# NFYB EF-hand domain-containing protein, Felis catus

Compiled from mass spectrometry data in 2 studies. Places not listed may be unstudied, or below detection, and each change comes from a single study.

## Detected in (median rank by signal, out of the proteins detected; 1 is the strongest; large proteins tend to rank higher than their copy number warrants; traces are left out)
- brain  rank 63 of 1300 (1 study)
- renal cortex  rank 290 of 2600 (1 study)
- renal medulla  rank 650 of 2400 (1 study)